Arabidopsis thaliana At5g47030 ATP synthase subunit delta', mitochondrial

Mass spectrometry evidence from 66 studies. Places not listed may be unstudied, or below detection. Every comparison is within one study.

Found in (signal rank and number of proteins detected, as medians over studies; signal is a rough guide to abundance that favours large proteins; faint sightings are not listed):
- cultured cells | no. 380 of 3500 (3 studies, 250 to 820)
- cell suspension culture | no. 610 of 4800 (1 study)
- root | no. 660 of 5500 (6 studies, 390 to 2100)
- dry seed | no. 530 of 2800 (1 study)
- seedling | no. 850 of 4200 (18 studies, middle half 560 to 1400)
- seed | no. 940 of 4600 (2 studies, 680 to 1200)
- leaf | no. 830 of 2700 (12 studies, middle half 490 to 1100)
- rosette | no. 1100 of 4600 (2 studies, 1100 to 1200)
- whole plant | no. 1100 of 4600 (5 studies, 140 to 1800)
- shoot | no. 1500 of 5200 (4 studies, 1100 to 3000)
- embryo | no. 1000 of 1900 (1 study)
- leaf epidermis (Arabidopsis thaliana with Fusarium graminearum) | no. 2000 of 3600 (1 study)
- mature pollen | no. 2400 of 3700 (1 study)

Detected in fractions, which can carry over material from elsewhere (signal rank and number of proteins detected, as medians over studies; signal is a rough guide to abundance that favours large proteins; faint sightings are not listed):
- root, plasma membrane | no. 81 of 4800 (1 study)
- chloroplasts | no. 80 of 3700 (1 study)
- pollen, mitochondria | no. 130 of 880 (1 study)
- leaf, membranes | no. 340 of 2600 (1 study)
- hypocotyl, membranes | no. 250 of 910 (1 study)
- leaf, cell wall | no. 450 of 2300 (1 study)
- leaf, chloroplasts | no. 360 of 1400 (1 study)
- leaf, thylakoid membranes | no. 400 of 1600 (2 studies, 310 to 500)
- cell suspension culture, soluble fraction | no. 890 of 6000 (1 study)
- shoot, thylakoids | no. 710 of 2600 (1 study)
- seed, polysomes | no. 1100 of 6400 (1 study)
- hypocotyl, cytosol | no. 830 of 2900 (1 study)
- seed, monosomes | no. 1700 of 6300 (1 study)

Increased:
- 72 h vs 48 h after imbibition — seeds of Arabidopsis thaliana Col-0 — 1.6x (n=3)
- imbibed (48 h) vs freshly harvested seeds, polysomal fraction — seeds of Arabidopsis thaliana accession Col-0 — 16x (n=3)

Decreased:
- phosphate vs phosphate-starved — Arabidopsis thaliana suspension cell cultures — 1.5x (n=4)
- phosphate vs phosphite — Arabidopsis thaliana suspension cell cultures — 1.6x (n=4)
- carbon starvation vs control with carbon, in atg5 knockout — Arabidopsis thaliana plants — 1.5x (n=4)

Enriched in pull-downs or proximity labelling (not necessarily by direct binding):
- IMTACT affinity-purified vs crude mitochondrial fraction, flower buds — mitochondria from flower buds of Arabidopsis thaliana expressing the IMTACT construct — 1.8x (n=4)
- CASP1-TurboID vs plasma membrane TurboID (SYP122) — streptavidin pull-downs from roots of Arabidopsis thaliana seedlings fed biotin — quantified only in CASP1-TurboID (n=3)
- MTF BirA mitochondrial pull-down vs wild-type control pull-down — streptavidin pull-downs of mitochondria from Arabidopsis thaliana root cell cultures — 2.1x (n=3)
- mRACE pull-down of MTF-labelled mitochondria vs wild-type negative control, root cultures — mRACE affinity purifications from Arabidopsis thaliana root cultures — 2.5x (n=3)